Protein changes in human chronic lymphocytic leukemia cells 48 hours after B-cell receptor stimulation (1 to 259 of 519)

Leukemic B cells from untreated patients were activated ex vivo by cross-linking surface IgM with anti-IgM F(ab')2 fragments in the presence of CD40 ligand, IL-4 and IL-21. Cells two days after stimulation are compared with the same patients' unstimulated cells. IL-4 and IL-21 signal through STAT6 and STAT3 respectively, and CD40 engagement activates NF-kB.

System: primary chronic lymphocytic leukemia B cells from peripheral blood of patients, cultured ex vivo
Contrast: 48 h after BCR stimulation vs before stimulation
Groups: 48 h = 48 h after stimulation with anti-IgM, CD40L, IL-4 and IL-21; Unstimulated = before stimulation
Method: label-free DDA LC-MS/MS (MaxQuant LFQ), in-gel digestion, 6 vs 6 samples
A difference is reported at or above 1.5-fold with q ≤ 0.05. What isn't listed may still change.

Of 3019 proteins tested, 332 were higher and 187 lower in “48 h” than in “Unstimulated”.

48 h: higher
gene	protein	fold change	same direction in
IL4I1	L-amino-acid oxidase	230x	5/5
PSAT1	Phosphoserine aminotransferase	72x	3/3
ASNS	Asparagine synthetase [glutamine-hydrolyzing]	69x	3/3
PHGDH	D-3-phosphoglycerate dehydrogenase	66x	2/2
RFTN1	Raftlin	53x	6/6
TRAF1	TNF receptor-associated factor 1	45x	4/4
LY75	Lymphocyte antigen 75	37x	6/6
TFRC	Transferrin receptor protein 1	26x	6/6
FCER2	Low affinity immunoglobulin epsilon Fc receptor	16x	5/5
SLC3A2	Amino acid transporter heavy chain SLC3A2	14x	6/6
DDX21	Nucleolar RNA helicase 2	13x	6/6
KPNA2	Importin subunit alpha-1	13x	2/2
MTHFD1L	Monofunctional C1-tetrahydrofolate synthase, mitochondrial	12x	5/5
GPR183	G-protein coupled receptor 183	11x	2/2
PYCR2	Pyrroline-5-carboxylate reductase 2	10x	4/4
MARCKS	Myristoylated alanine-rich C-kinase substrate	10x	2/2
SAMSN1	SAM domain-containing protein SAMSN-1	8.4x	2/2
TRIP10	Cdc42-interacting protein 4	6.8x	5/5
STAT3	Signal transducer and activator of transcription 3	6.2x	6/6
JUNB	Transcription factor JunB	6.1x	2/2
STAT5A	Signal transducer and activator of transcription 5A	5.7x	6/6
GNL3	Guanine nucleotide-binding protein-like 3	5.6x	4/4
YBX1	Y-box-binding protein 1	5.4x	6/6
APOL2	Apolipoprotein L2	5.4x	2/2
SQSTM1	Sequestosome-1	5.1x	3/3
DHPS	Deoxyhypusine synthase	5.1x	3/3
IFIH1	Interferon-induced helicase C domain-containing protein 1	5x	3/3
RPL14	Large ribosomal subunit protein eL14	5x	2/2
RPL18A	Large ribosomal subunit protein eL20	4.9x	5/5
IDI1	Isopentenyl-diphosphate Delta-isomerase 1	4.8x	6/6
FASN	Fatty acid synthase	4.6x	6/6
TRAFD1	TRAF-type zinc finger domain-containing protein 1	4.6x	3/3
RHOF	Rho-related GTP-binding protein RhoF	4.5x	3/3
IRF4	Interferon regulatory factor 4	4.3x	6/6
HLA-B	HLA class I histocompatibility antigen, B alpha chain	4.3x	6/6
NCF2	Neutrophil cytosol factor 2	4.3x	6/6
RPL10	Large ribosomal subunit protein uL16	4.1x	4/4
ABCF2	ATP-binding cassette sub-family F member 2	4.1x	5/5
TESC	Calcineurin B homologous protein 3	4x	3/3
WARS1	Tryptophan--tRNA ligase, cytoplasmic	3.9x	6/6
GRSF1	G-rich sequence factor 1	3.9x	6/6
HLA-A	HLA class I histocompatibility antigen, A alpha chain	3.8x	6/6
RPL8	Large ribosomal subunit protein uL2	3.8x	3/3
CLIP1	CAP-Gly domain-containing linker protein 1	3.6x	6/6
STAT5B	Signal transducer and activator of transcription 5B	3.6x	6/6
BID	BH3-interacting domain death agonist	3.6x	3/3
RPL3	Large ribosomal subunit protein uL3	3.5x	4/4
FNBP1	Formin-binding protein 1	3.5x	6/6
RPL21	Large ribosomal subunit protein eL21	3.4x	2/2
BTF3	Transcription factor BTF3	3.4x	3/3
PSPH	Phosphoserine phosphatase	3.3x	5/5
IRF5	Interferon regulatory factor 5	3.3x	6/6
CD84	SLAM family member 5	3.3x	5/5
NFKB2	Nuclear factor NF-kappa-B p100 subunit	3.3x	6/6
NECAP2	Adaptin ear-binding coat-associated protein 2	3.2x	6/6
CD44	CD44 antigen	3.2x	6/6
B2M	Beta-2-microglobulin	3.2x	6/6
TRMT1	tRNA (guanine(26)-N(2))-dimethyltransferase	3.1x	5/5
GARS1	Glycine--tRNA ligase	3.1x	6/6
PABPC4	Polyadenylate-binding protein 4	3.1x	6/6
AARS1	Alanine--tRNA ligase, cytoplasmic	3.1x	6/6
HYOU1	Hypoxia up-regulated protein 1	3.1x	6/6
DDX47	Probable ATP-dependent RNA helicase DDX47	3x	6/6
MAT2A	S-adenosylmethionine synthase isoform type-2	2.9x	6/6
RPL35A	Large ribosomal subunit protein eL33	2.9x	4/5
TXN	Thioredoxin	2.8x	6/6
CD200	OX-2 membrane glycoprotein	2.8x	4/4
BYSL	Bystin	2.8x	6/6
IPO4	Importin-4	2.8x	5/6
FAM98A	Protein FAM98A	2.8x	5/5
BCAT1	Branched-chain-amino-acid aminotransferase, cytosolic	2.7x	5/5
PTPRE	Receptor-type tyrosine-protein phosphatase epsilon	2.7x	6/6
LARP1	La-related protein 1	2.7x	6/6
RPL27	Large ribosomal subunit protein eL27	2.7x	5/6
IRF2BP2	Interferon regulatory factor 2-binding protein 2	2.7x	6/6
ENDOG	Endonuclease G, mitochondrial	2.7x	3/3
TAGLN2	Transgelin-2	2.6x	6/6
BASP1	Brain acid soluble protein 1	2.6x	5/5
HLA-DQB1	HLA class II histocompatibility antigen, DQ beta 1 chain	2.6x	6/6
ZYX	Zyxin	2.6x	5/5
CYB5A	Cytochrome b5	2.6x	3/3
RPS25	Small ribosomal subunit protein eS25	2.6x	6/6
ZPR1	Zinc finger protein ZPR1	2.5x	2/2
PDCL3	Phosducin-like protein 3	2.5x	6/6
YBX3	Y-box-binding protein 3	2.5x	6/6
UCHL1	Ubiquitin carboxyl-terminal hydrolase isozyme L1	2.5x	2/2
RPL23A	Large ribosomal subunit protein uL23	2.5x	6/6
NOLC1	Nucleolar and coiled-body phosphoprotein 1	2.5x	6/6
TYMP	Thymidine phosphorylase	2.5x	6/6
RPL9	Large ribosomal subunit protein uL6	2.5x	5/6
ETV6	Transcription factor ETV6	2.5x	6/6
RAB30	Ras-related protein Rab-30	2.4x	6/6
JAK3	Tyrosine-protein kinase JAK3	2.4x	2/2
ALDH2	Aldehyde dehydrogenase, mitochondrial	2.4x	4/4
QTRT1	Queuine tRNA-ribosyltransferase catalytic subunit 1	2.4x	2/2
HSP90AB2P	Putative heat shock protein HSP 90-beta 2	2.4x	6/6
DDX56	Probable ATP-dependent RNA helicase DDX56	2.4x	3/3
DTX3L	E3 ubiquitin-protein ligase DTX3L	2.4x	5/6
NRDC	Nardilysin	2.4x	5/5
PALM2AKAP2	PALM2-AKAP2 fusion protein	2.4x	6/6
NOB1	RNA-binding protein NOB1	2.4x	2/2
NAA25	N-alpha-acetyltransferase 25, NatB auxiliary subunit	2.4x	6/6
RPS8	Small ribosomal subunit protein eS8	2.4x	4/4
POR	NADPH--cytochrome P450 reductase	2.4x	6/6
DDX20	Probable ATP-dependent RNA helicase DDX20	2.4x	3/3
ATXN2L	Ataxin-2-like protein	2.3x	6/6
YARS1	Tyrosine--tRNA ligase, cytoplasmic	2.3x	6/6
PTPN1	Tyrosine-protein phosphatase non-receptor type 1	2.3x	6/6
MCM2	DNA replication licensing factor MCM2	2.3x	5/6
HLA-C	HLA class I histocompatibility antigen, C alpha chain	2.3x	4/4
CHCHD2/CHCHD2P9	Coiled-coil-helix-coiled-coil-helix domain-containing protein 2	2.3x	6/6
HLA-DRB1	HLA class II histocompatibility antigen, DRB1 beta chain	2.3x	6/6
RPS2	Small ribosomal subunit protein uS5	2.3x	6/6
IARS1	Isoleucine--tRNA ligase, cytoplasmic	2.3x	6/6
RPS26/RPS26P11	Small ribosomal subunit protein eS26	2.3x	3/3
STAU1	Double-stranded RNA-binding protein Staufen homolog 1	2.3x	4/4
G3BP1	Ras GTPase-activating protein-binding protein 1	2.2x	6/6
PABPC1	Polyadenylate-binding protein 1	2.2x	6/6

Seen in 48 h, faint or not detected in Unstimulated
gene name	description	replicates detected
PYCR1	Pyrroline-5-carboxylate reductase 1, mitochondrial	6/6
SNX11	Sorting nexin-11	6/6
SLC7A5	Large neutral amino acids transporter small subunit 1	6/6
TPT1	Translationally-controlled tumor protein	6/6
LGALS3	Galectin-3	5/6
BCL2L1	Bcl-2-like protein 1	6/6
SLC1A4	Neutral amino acid transporter A	6/6
TNFAIP3	Tumor necrosis factor alpha-induced protein 3	6/6
FSCN1	Fascin	5/6
TRADD	Tumor necrosis factor receptor type 1-associated DEATH domain protein	6/6
RBM19	Probable RNA-binding protein 19	6/6
CRYZL1	Quinone oxidoreductase-like protein 1	5/6
LARP4	La-related protein 4	5/6
SLAMF1	Signaling lymphocytic activation molecule	5/6
UCK2	Uridine-cytidine kinase 2	5/6
FAS	Tumor necrosis factor receptor superfamily member 6	6/6
SESN2	Sestrin-2	5/6
RYBP	RING1 and YY1-binding protein	5/6
SLC43A3	Equilibrative nucleobase transporter 1	5/6
ACOX1	Peroxisomal acyl-coenzyme A oxidase 1	6/6
STK17B	Serine/threonine-protein kinase 17B	5/6
SLC29A1	Equilibrative nucleoside transporter 1	6/6
VRK2	Serine/threonine-protein kinase VRK2	5/6
RPL15	Large ribosomal subunit protein eL15	5/6

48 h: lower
gene name	protein name	fold change	same direction in
ATM	Serine-protein kinase ATM	19x	3/3
FLNB	Filamin-B	17x	5/5
SPTAN1	Spectrin alpha chain, non-erythrocytic 1	9.9x	6/6
FCRLA	Fc receptor-like A	9.7x	3/3
RIPOR2	Rho family-interacting cell polarization regulator 2	6.7x	6/6
YLPM1	YLP motif-containing protein 1	5.3x	5/5
FLNA	Filamin-A	4.9x	6/6
NIBAN3	Protein Niban 3	4.4x	2/2
IGLL5/IGLC1	Immunoglobulin lambda-like polypeptide 5	4.3x	3/3
ADD3	Gamma-adducin	3.5x	5/5
TPR	Nucleoprotein TPR	3.2x	6/6
CD72	B-cell differentiation antigen CD72	3.2x	3/3
USP9X	Ubiquitin carboxyl-terminal hydrolase 9X	3.1x	4/4
CYB561A3	Lysosomal membrane ascorbate-dependent ferrireductase CYB561A3	3.1x	2/2
SPTBN1	Spectrin beta chain, non-erythrocytic 1	3x	6/6
PRKDC	DNA-dependent protein kinase catalytic subunit	3x	5/6
AP3D1	AP-3 complex subunit delta-1	3x	2/2
DDX60	Probable ATP-dependent RNA helicase DDX60	2.9x	4/4
DOK3	Docking protein 3	2.9x	5/5
IRF8	Interferon regulatory factor 8	2.9x	6/6
RASGRP2	RAS guanyl-releasing protein 2	2.9x	6/6
DOCK11	Dedicator of cytokinesis protein 11	2.8x	6/6
OAS1	2'-5'-oligoadenylate synthase 1	2.8x	4/4
CCDC88A	Girdin	2.7x	6/6
SELENOH	Selenoprotein H	2.5x	5/5
BLK	Tyrosine-protein kinase Blk	2.4x	6/6
DHRS1	Dehydrogenase/reductase SDR family member 1	2.4x	3/3
BANK1	B-cell scaffold protein with ankyrin repeats	2.4x	6/6
DMD	Dystrophin	2.4x	5/5
MAP4K1	Mitogen-activated protein kinase kinase kinase kinase 1	2.4x	6/6
DNMBP	Dynamin-binding protein	2.3x	6/6
HBD	Hemoglobin subunit delta	2.3x	6/6
ITGB1	Integrin beta-1	2.3x	5/5
ADD1	Alpha-adducin	2.3x	5/6
CHMP1A	Charged multivesicular body protein 1a	2.3x	4/5
SLC4A1	Band 3 anion transport protein	2.3x	6/6
TRIM22	E3 ubiquitin-protein ligase TRIM22	2.3x	6/6
RFC3	Replication factor C subunit 3	2.3x	5/5
SAMD9	Sterile alpha motif domain-containing protein 9	2.3x	6/6
MBD4	Methyl-CpG-binding domain protein 4	2.3x	6/6
TMX4	Thioredoxin-related transmembrane protein 4	2.3x	6/6
NAT1	Arylamine N-acetyltransferase 1	2.2x	5/6
RCSD1	CapZ-interacting protein	2.2x	5/6
HLA-DOA	HLA class II histocompatibility antigen, DO alpha chain	2.2x	6/6
CA1	Carbonic anhydrase 1	2.2x	6/6
HEATR5B	HEAT repeat-containing protein 5B	2.2x	5/6
IGHG1	Immunoglobulin heavy constant gamma 1	2.2x	4/4
EXOSC9	Exosome complex component RRP45	2.2x	4/4
AHNAK	Neuroblast differentiation-associated protein AHNAK	2.2x	5/5
C16orf54	Transmembrane protein C16orf54	2.2x	3/3
ARHGAP9	Rho GTPase-activating protein 9	2.2x	6/6
FHL1	Four and a half LIM domains protein 1	2.2x	4/5
ARID1A	AT-rich interactive domain-containing protein 1A	2.1x	6/6
SGPP1	Sphingosine-1-phosphate phosphatase 1	2.1x	4/4
MAST3	Microtubule-associated serine/threonine-protein kinase 3	2.1x	4/5
WDR81	WD repeat-containing protein 81	2.1x	6/6
ADARB1	Double-stranded RNA-specific editase 1	2.1x	3/3
TMT1A	Thiol S-methyltransferase TMT1A	2.1x	6/6
HVCN1	Voltage-gated hydrogen channel 1	2x	6/6
CUTC	Copper homeostasis protein cutC homolog	2x	6/6
TMLHE	Trimethyllysine dioxygenase, mitochondrial	2x	6/6
HBB	Hemoglobin subunit beta	2x	6/6
LCK	Tyrosine-protein kinase Lck	2x	5/5
WASHC5	WASH complex subunit 5	2x	6/6
TXNRD2	Thioredoxin reductase 2, mitochondrial	2x	6/6
APOBEC3F	DNA dC->dU-editing enzyme APOBEC-3F	2x	5/5
NNT	NAD(P) transhydrogenase, mitochondrial	2x	6/6
CRYM	Ketimine reductase mu-crystallin	2x	6/6
HLA-DMB	HLA class II histocompatibility antigen, DM beta chain	2x	5/6
VPS39	Vam6/Vps39-like protein	2x	3/3
CTSS	Cathepsin S	2x	6/6
TBC1D10C	Carabin	2x	6/6
STK38	Serine/threonine-protein kinase 38	2x	5/5
HLA-DOB	HLA class II histocompatibility antigen, DO beta chain	2x	6/6
LIMD2	LIM domain-containing protein 2	2x	5/6
UBASH3B	Ubiquitin-associated and SH3 domain-containing protein B	2x	6/6
MGST3	Glutathione S-transferase 3, mitochondrial	2x	6/6
GRAP	GRB2-related adapter protein	2x	5/5
AGPAT5	1-acyl-sn-glycerol-3-phosphate acyltransferase epsilon	2x	6/6
SUN2	SUN domain-containing protein 2	2x	6/6
FGD3	FYVE, RhoGEF and PH domain-containing protein 3	2x	6/6
STAP1	Signal-transducing adaptor protein 1	1.9x	6/6
LRCH4	Leucine-rich repeat and calponin homology domain-containing protein 4	1.9x	4/5
NUMA1	Nuclear mitotic apparatus protein 1	1.9x	6/6
IRAG2	Inositol 1,4,5-triphosphate receptor associated 2	1.9x	6/6
FGR	Tyrosine-protein kinase Fgr	1.9x	6/6
PLEKHA2	Pleckstrin homology domain-containing family A member 2	1.9x	6/6
DIP2B	Disco-interacting protein 2 homolog B	1.9x	5/6
MAPK13	Mitogen-activated protein kinase 13	1.9x	6/6
DOCK8	Dedicator of cytokinesis protein 8	1.9x	6/6
NCKAP1L	Nck-associated protein 1-like	1.9x	6/6
SYNE3	Nesprin-3	1.9x	5/6
DNAJC13	DnaJ homolog subfamily C member 13	1.8x	5/5
NUP214	Nuclear pore complex protein Nup214	1.8x	6/6
GRK6	G protein-coupled receptor kinase 6	1.8x	5/6
ACO1	Cytoplasmic aconitate hydratase	1.8x	6/6
SYK	Tyrosine-protein kinase SYK	1.8x	6/6
CARHSP1	Calcium-regulated heat-stable protein 1	1.8x	4/4
NAAA	N-acylethanolamine-hydrolyzing acid amidase	1.8x	6/6
ARAP1	Arf-GAP with Rho-GAP domain, ANK repeat and PH domain-containing protein 1	1.8x	6/6
MCU	Calcium uniporter protein, mitochondrial	1.8x	5/6
ISG20	Interferon-stimulated gene 20 kDa protein	1.8x	6/6
APOBEC3C	DNA dC->dU-editing enzyme APOBEC-3C	1.8x	6/6
SMCHD1	Structural maintenance of chromosomes flexible hinge domain-containing protein 1	1.8x	6/6
KDM3B	Lysine-specific demethylase 3B	1.8x	5/6
TBK1	Serine/threonine-protein kinase TBK1	1.8x	6/6
PTPRC	Receptor-type tyrosine-protein phosphatase C	1.8x	6/6
CDS2	Phosphatidate cytidylyltransferase 2	1.8x	6/6
CA2	Carbonic anhydrase 2	1.8x	6/6
ALOX5	Polyunsaturated fatty acid 5-lipoxygenase	1.8x	6/6
RALGPS2	Ras-specific guanine nucleotide-releasing factor RalGPS2	1.8x	6/6
INPP5F	Phosphatidylinositide phosphatase SAC2	1.7x	5/6
TMEM19	Transmembrane protein 19	1.7x	6/6
CWF19L1	CWF19-like protein 1	1.7x	6/6
POLR2A	DNA-directed RNA polymerase II subunit RPB1	1.7x	6/6
GOLGA3	Golgin subfamily A member 3	1.7x	5/6
RIGI	Antiviral innate immune response receptor RIG-I	1.7x	6/6

Serine synthesis enzymes PHGDH and PSAT1 and asparagine synthetase rise roughly 65- to 72-fold, together with amino acid transporters and nucleolar proteins such as DDX21 and GNL3, pointing to a switch toward biosynthesis and ribosome production. STAT3 and STAT5A also increase, in line with cytokine signalling.